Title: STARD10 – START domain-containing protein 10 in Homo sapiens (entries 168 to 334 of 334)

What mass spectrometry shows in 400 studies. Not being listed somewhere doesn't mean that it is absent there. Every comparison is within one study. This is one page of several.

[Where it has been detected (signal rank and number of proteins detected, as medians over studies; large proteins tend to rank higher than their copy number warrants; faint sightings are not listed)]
* aortic valve; rank 2600 of 3800 (1 study)
* bronchial epithelial cells (Homo sapiens with Severe acute respiratory syndrome coronavirus 2); rank 3100 of 5400 (1 study)
* stem cell-derived cardiomyocyte aggregates; rank 2700 of 4000 (1 study)
* iPSC-derived midbrain dopaminergic neurons; rank 3500 of 6800 (2 studies, 3200 to 3900)
* iPSC-derived microglia; rank 3500 of 6700 (2 studies, 3300 to 3800)
* pancreatic stroma; rank 3200 of 5300 (1 study)
* left ventricle; rank 3400 of 6200 (3 studies, 2700 to 4100)
* skin-derived mast cells; rank 2800 of 4100 (1 study)
* bronchial epithelial cells (Homo sapiens with Severe acute respiratory syndrome-related coronavirus); rank 3200 of 5400 (1 study)
* bile duct; rank 3000 of 4600 (1 study)
* LNCaP cells; rank 3500 of 6300 (4 studies, 2700 to 4000)
* myocardium; rank 3400 of 6000 (1 study)
* KM12L4a cells; rank 3300 of 5600 (1 study)
* K562 cells; rank 3800 of 7100 (4 studies, 3200 to 3900)
* kidney cortex; rank 3600 of 6200 (1 study)
* PC-3 cells; rank 3800 of 6900 (5 studies, 1600 to 5200)
* cerebral organoids; rank 3800 of 6800 (3 studies, 3400 to 4400)
* OVCAR-8 cells; rank 3600 of 6000 (1 study)
* Huh7 cells (Homo sapiens with SARS coronavirus); rank 3800 of 6500 (1 study)
* urinary bladder; rank 3200 of 4600 (1 study)
* OE33 cells; rank 3500 of 5500 (1 study)
* HPAC cells; rank 3700 of 6100 (1 study)
* lentoid bodies; rank 4500 of 8700 (1 study)
* melanoma cells; rank 3800 of 6100 (2 studies, 2800 to 4800)
* tonsil; rank 3500 of 5000 (1 study)
* HMy2.C1R cells; rank 4300 of 7700 (1 study)
* embryonic stem cells; rank 4400 of 8100 (2 studies, 3200 to 5600)
* tumor; rank 3900 of 6200 (1 study)
* white matter; rank 4100 of 6900 (1 study)
* interventricular septum; rank 3700 of 5400 (1 study)
* microglia; rank 4200 of 7200 (1 study)
* A549 cells; rank 4600 of 8300 (2 studies, 3300 to 5800)
* A431 cells; rank 4500 of 7900 (1 study)
* anterior lens capsule; rank 3700 of 5500 (1 study)
* HAP1 cells; rank 4700 of 8600 (3 studies, 4500 to 5800)
* NCI-H1568 cells; rank 4300 of 7200 (1 study)
* Huh7 cells (Homo sapiens with MERS coronavirus); rank 4300 of 6900 (1 study)
* granulosa cells; rank 4000 of 5700 (1 study)
* urothelial cells; rank 4600 of 7500 (1 study)
* KM12 cells; rank 4300 of 6700 (1 study)
* prefrontal cortex; rank 4900 of 8500 (1 study)
* iPSC-derived retinal pigment epithelium; rank 4600 of 7600 (1 study)
* luminal progenitor cells; rank 4100 of 5800 (1 study)
* urothelial cells (Homo sapiens with BK polyomavirus); rank 4600 of 7500 (1 study)
* SNU-C5 cells (Homo sapiens with Escherichia coli); rank 5200 of 9100 (1 study)
* glioblastoma; rank 5000 of 8300 (2 studies, 4200 to 5800)
* SNU-C5 cells; rank 5000 of 8000 (1 study)
* HCT116 cells; rank 4700 of 7200 (5 studies, 3600 to 6100)
* MIA PaCa-2 cells; rank 5200 of 8600 (1 study)
* SU.86.86 cells; rank 5000 of 7900 (1 study)
* OPM-2 cells; rank 5100 of 8100 (1 study)
* SH-SY5Y cells; rank 5200 of 8400 (1 study)
* SW1990 cells; rank 4800 of 7000 (1 study)
* QBI-293 cells; rank 4900 of 7000 (1 study)
* SW480 cells; rank 5400 of 8500 (2 studies, 4600 to 6200)
* foreskin fibroblasts; rank 5600 of 8800 (1 study)
* HEK293T cells; rank 5700 of 9000 (2 studies, 4900 to 6400)
* HaCaT cells; rank 5700 of 9000 (2 studies, 5600 to 5700)
* MDA-MB-231 cells; rank 5900 of 9300 (3 studies, 3000 to 6500)
* HEK293 cells; rank 6100 of 9800 (2 studies, 5500 to 6700)
* U2OS cells; rank 6000 of 9000 (2 studies, 5400 to 6700)
* iPSC-derived cardiomyocytes; rank 6700 of 11000 (1 study)
* trophectoderm-like cells; rank 6000 of 8600 (1 study)
* SK-MEL-28 cells; rank 6800 of 11000 (1 study)

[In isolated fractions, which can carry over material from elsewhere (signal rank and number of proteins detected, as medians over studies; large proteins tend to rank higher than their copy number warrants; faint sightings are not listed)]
* seminal plasma, extracellular vesicles; rank 220 of 2200 (1 study)
* Caco-2 cells, culture medium; rank 370 of 2100 (2 studies, 200 to 550)
* MCF-7 cells, extracellular vesicles; rank 420 of 2100 (3 studies, 60 to 610)
* T47D cells, mitochondria; rank 490 of 2100 (1 study)
* LS1034 cells, culture medium; rank 900 of 5700 (1 study)
* MDA-MB-231 cells, mitochondria; rank 560 of 2100 (1 study)

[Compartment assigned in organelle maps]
* cytosol; NCI-H2009 cells, iNeurons

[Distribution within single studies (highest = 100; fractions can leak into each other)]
* prostate cancer cell lines 100, large intestine cancer cell lines 87, stomach cancer cell lines 61, liver cancer cell lines 59, down to central nervous system cancer cell lines 16
* MCF7 cells 100, LCC2 cells 88, SK-BR-3 cells 65, HCC70 cells 29, down to BT-549 cells 20
* HCC1419 cells 100, MCF7 cells 36, T47D cells 15, BT-20 cells 12, down to SUM149PT cells 10
* SUM185PE cells 100, MDA-MB-453 cells 85, MDA-MB-468 cells 30, HCC1937 cells 21, down to BT-549 cells 12
* hepatocytes 100, Kupffer cells 2
* HT-29 cells 100, RKO cells 11, induced pluripotent stem cells 11
* embryoid bodies 100, foreskin fibroblasts 30, embryonic stem cells 27
* MCF7 cells 100, MDA-MB-415 cells 94, T47D cells 20, HCC1937 cells 11, down to BT-20 cells 3
* TALL-104 cells 100, CCRF-SB cells 76, RPMI-8402 cells 71, MN-60 cells 62, down to KOPN-8 cells 13
* TT cells 100, COR-L24 cells 28, SU.86.86 cells 4, KYSE-270 cells 1
* NUGC cells 100, MKN cells 87
* HepG2 cells 100, HuH-1 cells 94, Huh7 cells 83, PLC/PRF/5 cells 67, down to PH5CH hepatocytes 3
* MCF7 cells 100, A431 cells 2, K562 cells 1, NCI-H1975 cells 1, down to Jurkat cells 1
* HepG2 cells 100, MCF7 cells 89, LNCaP cells 6, Jurkat cells 1, down to A549 cells 1
* HepG2 cells 100, HuH-1 cells 94, Huh7 cells 84, PLC/PRF/5 cells 67, down to PH5CH cells 3
* NCI-H1437 cells culture medium 100, NCI-H1975 cells culture medium 7, NCI-H23 cells culture medium 6

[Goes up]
* surgically resected breast tissue from patients with triple-negative breast cancer; triple-negative breast tumor vs matched adjacent non-tumor tissue: 2.4× (n=9)
* 10-week cortical organoids differentiated from human induced pluripotent stem cells vs human induced pluripotent stem cells (UCLiOO017-A-1 line); cortical organoids (IDMA medium) vs undifferentiated iPSCs: 1.5× (n=3)
* 10-week cortical organoids differentiated from human induced pluripotent stem cells vs human induced pluripotent stem cells (UCLiOO017-A-1 line); cortical organoids (BrainPhys medium) vs undifferentiated iPSCs: 1.7× (n=3)
* cultured human cells (FamC set); Torin vs DMSO: 1.4× (n=4)
* embryoid bodies differentiated from human H9 embryonic stem cells vs human H9 embryonic stem cells; embryoid body differentiation vs undifferentiated stem cells: 1.3× (n=3)
* embryoid bodies differentiated from human HS980 embryonic stem cells vs human HS980 embryonic stem cells; embryoid body differentiation vs undifferentiated stem cells: 3.6× (n=3)
* human HEK293T cells; chronic heat stress 39 °C for 4 days vs 37 °C, Hsp90α knockout: 1.6× (n=3)
* human HEK293T cells; chronic heat stress 39 °C for 4 days vs 37 °C, Hsp90β knockout: 1.8× (n=3)
* human HT29 colorectal cancer cells; PHD2 and GSTP1 double knockout vs control: 1.6× (n=3)
* human hiPSC-derived Ngn2-induced neurons vs human hiPSCs; Ngn2-induced neurons (18 days) vs hiPSCs: 9.6× (n=2)
* H9 human embryonic stem cells differentiating into induced neurons by NGN2 induction; day 1 vs day 0 of neuronal differentiation: 2.3× (n=2)
* H9 human embryonic stem cells differentiating into induced neurons by NGN2 induction; day 2 vs day 0 of neuronal differentiation: 2.4× (n=2)
* H9 human embryonic stem cells differentiating into induced neurons by NGN2 induction; day 4 vs day 0 of neuronal differentiation: 1.9× (n=2)
* H9 human embryonic stem cells differentiating into induced neurons by NGN2 induction; day 6 vs day 0 of neuronal differentiation: 1.5× (n=2); this study has 3 more such comparisons
* human iPSC-derived cells carrying doxycycline-inducible NGN2, cultured feeder-free; day 7 of neuronal induction vs undifferentiated iPSCs: quantified only in Day 7 neurons (n=3)
* human iPSC-derived cells carrying doxycycline-inducible NGN2, cultured feeder-free; day 14 of neuronal induction vs undifferentiated iPSCs: quantified only in Day 14 neurons (n=3)
* human iPSC-derived cardiomyocytes; day 60 vs day 5 of maturation, wild type: 6.6× (n=3)
* human induced pluripotent stem cells differentiated into keratinocytes in culture; day 17 of differentiation vs day 0: 13× (n=5)
* human KOLF2.1J iPSCs differentiated into neurons in culture; day 28 of neuronal differentiation vs undifferentiated iPSCs: 2.8× (n=5)
* human Ff-I01 iPSCs differentiated into hepatocyte-like cells in 2D culture; day 11 of differentiation vs day 0 iPSCs: 2.5× (n=3)
* human Ff-I01 iPSCs differentiated into hepatocyte-like cells in 2D culture; day 13 of differentiation vs day 0 iPSCs: 4.5× (n=3)
* human Ff-I01 iPSCs differentiated into hepatocyte-like cells in 2D culture; day 17 of differentiation vs day 0 iPSCs: 4.7× (n=2)
* human Ff-I01 iPSCs differentiated into hepatocyte-like cells in 2D culture; day 21 of differentiation vs day 0 iPSCs: 15× (n=3)
* human K562 cells stably transduced with a lentiviral vector; LIN28A overexpression vs empty vector: 1.4× (n=3)
* fresh-frozen tumour tissue from patients with liver or bile duct cancers; hepatocellular carcinoma vs intrahepatic cholangiocarcinoma on normal liver: 3.2× (n=6)
* human LNCaP cells grown in charcoal-stripped serum medium; 10 nM R1881 vs ethanol vehicle: 2.4× (n=3)
* human LX2 hepatic stellate cells; TGFb vs serum-free medium alone: 1.8× (n=3)
* human MCF7 breast cancer cells; STARD7 shRNA knockdown vs control shRNA: 1.6× (n=3)
* human PANC-1 pancreatic cancer cells; RMC-7977 (168 h) vs DMSO: 2.5× (n=3)
* pancreatic cells differentiated in vitro from human embryonic stem cell line HUES8; day 59 duct-like organoids vs day 13 pancreatic progenitors: 3.1× (n=3)
* human PaTu-8902 pancreatic cancer cells; 5 uM brequinar (7 days) vs DMSO: 1.5× (n=3)
* human SU-DHL-6 diffuse large B cell lymphoma cells; EZH2 inhibitor vs DMSO: 1.5× (n=4)
* human SU-DHL-6 diffuse large B cell lymphoma cells; DOT1L inhibitor plus EZH2 inhibitor vs DMSO: 1.9× (n=4)
* laser-microdissected grey matter of temporal cortex from human post-mortem brain; semantic dementia vs non-demented controls: 1.7× (n=22)
* human naive pluripotent stem cells differentiated in 2D culture toward trophectoderm; 2% DMSO vs N2B27 medium without DMSO: 1.7×

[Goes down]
* human 22Rv1 prostate cancer cells vs human RWPE-1 benign prostate epithelial cells; 22Rv1 prostate cancer cells vs benign RWPE-1 cells, both in MEM: 2× (n=3)
* extracellular vesicles isolated from human amniotic fluid; term vs second trimester gestation: 3× (n=6)
* primary B cells isolated from human peripheral blood and cultured; EBV infection (2 days) vs uninfected: 1.8× (n=3)
* primary B cells isolated from human peripheral blood and cultured; EBV infection (4 days) vs uninfected: 4.1× (n=3)
* primary B cells isolated from human peripheral blood and cultured; EBV infection (7 days) vs uninfected: 4.2× (n=3)
* primary B cells isolated from human peripheral blood and cultured; EBV infection (14 days) vs uninfected: 4.3× (n=3)
* primary B cells isolated from human peripheral blood and cultured; EBV infection (28 days) vs uninfected: 3.8× (n=3)
* human C3A hepatocellular carcinoma cells; 3D culture vs 2D culture: 1.9× (n=3)
* colorectal carcinoma tissue vs colorectal adenoma tissue; colorectal cancer vs adenoma: 1.8× (n=30)
* cultured human cells; covalent PIN1 inhibitor CL71 vs DMSO: 1.3× (n=2)
* esophageal biopsies from people; active eosinophilic esophagitis vs controls without active disease: 1.7× (n=15)
* human HEK293T cells; chronic heat stress 39 °C for 1 day vs 37 °C, wild type: 1.7× (n=3)
* differentiated human HepaRG hepatocyte-like cells; middle-dose deoxynivalenol vs DMSO vehicle: 1.9× (n=4)
* differentiated human HepaRG hepatocyte-like cells; high-dose deoxynivalenol vs DMSO vehicle: 3.2× (n=4)
* hepatic progenitor cells (day 9 of differentiation) derived from human embryonic stem cells; HNF4A DNA-binding domain deletion vs wild type, at day 9: 2.5× (n=4)
* 3D spheroids of primary human hepatocytes; serum-free substitute vs fetal bovine serum at seeding, 1 week culture: 1.5× (n=4)
* human HT-29 colorectal adenocarcinoma cells; 50 µM mitragynine (24 h) vs DMSO vehicle: 1.8× (n=5)
* human induced pluripotent stem cells differentiated into keratinocytes in culture; passage 0 vs day 17 of differentiation: 1.6× (n=5)
* human K562 chronic myeloid leukemia cells and their imatinib-resistant derivative ImR; imatinib-resistant ImR vs parental K562, both drug-free: 1.6× (n=4)
* liver tissue from patients with hepatocellular carcinoma; hepatocellular carcinoma tumor vs adjacent non-tumor tissue: 2.5× (n=124)
* liver tissue of hepatocellular carcinoma patients; hepatocellular carcinoma tumor vs matched adjacent non-tumor tissue: 2.5× (n=8)
* formalin-fixed paraffin-embedded liver tissue from patients with hepatocellular carcinoma; lymphocyte-rich hepatocellular carcinoma vs adjacent normal tissue: 2.2× (n=13)
* immune cell-depleted cell pellets (tumor, hepatocyte and stromal cells) from liver tissue of patients with hepatocellular carcinoma; hepatocellular carcinoma tumor vs adjacent non-tumorous liver: 2.3× (n=29)
* RIPA-soluble protein fraction of human liver tissue; severe alcohol-related hepatitis vs healthy liver: 1.8× (n=11)
* airway cells laser-microdissected from human lung tissue sections; fibrotic uninvolved airways vs non-fibrotic control airways: 2.3× (n=6)
* early-stage non-small cell lung cancer tumours; squamous cell carcinoma vs adenocarcinoma: 1.5× (n=32)
* early-stage non-small cell lung cancer tumours; large cell carcinoma vs adenocarcinoma: 1.4× (n=22)
* human MCF7 breast cancer cells; tamoxifen-resistant (TAMR) vs parental, both serum-starved and unstimulated: 1.7× (n=3)
* formalin-fixed paraffin-embedded pancreas tissue from people; pancreatic ductal adenocarcinoma vs normal: 2.7× (n=9)
* in vitro differentiated human SGBS adipocytes; rosiglitazone vs DMSO (4 days): 1.8× (n=4)
* human thymus tissue; type B3 thymoma vs type A thymoma: 3.2× (n=5)
* human UM-Chor1 chordoma cells expressing Cas9; TBXT-inhibiting DARPin D4 vs control DARPin E3_5, both with non-targeting sgRNA: quantified only in control (n=3)

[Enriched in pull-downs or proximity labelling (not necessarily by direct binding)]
* BAR pull-downs from human MCF7 cells; ERα BAR vs no-primary-antibody control: 2.1× (n=3)

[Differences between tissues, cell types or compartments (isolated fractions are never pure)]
* Homo sapiens CD4+ T cells; nucleus vs cytosol, resting cells: 5.4× lower (n=3)
* Homo sapiens CD4+ T cells; membrane/organelle fraction vs cytosol, resting cells: 3× lower (n=3)
* cortical brain tissue of healthy adult humans; isolated cerebral vessels vs bulk cortical tissue: 3× lower (n=4)
* Homo sapiens; HepG2 cells vs PH5CH hepatocytes: 37× higher (n=3)
* Homo sapiens; HT-29 cells vs iPSCs: 9.3× higher (n=3)
* Homo sapiens; KURAMOCHI vs CAOV3 cells: 4.6× lower (n=6)
* Homo sapiens; liver sinusoidal endothelial cells vs hepatocytes: quantified only in Hepatocytes (n=3)
* Homo sapiens; MCF-7 vs HEK293 cells: 70× higher (n=3)

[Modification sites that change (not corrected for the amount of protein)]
* S166 phosphorylation (Q9Y365): human HepG2 cells; 10% serum (10 min) vs untreated: 4.4× higher (n=4)
* S259 phosphorylation (Q9Y365): human pancreatic islets from an organ donor; GLP-1 (100 nM) vs buffer with 10 mM glucose: 3.1× lower (n=4)
* S284 phosphorylation (Q9Y365): human foreskin fibroblast HFF-1 cells; monkeypox virus infection (12 h) vs mock: 1.7× lower (n=5)
* S284 phosphorylation (Q9Y365): human RPE1 epithelial cells; DYRK1B-SFB overexpression (doxycycline, 36 h) vs DYRK1B control line: 1.5× higher (n=2)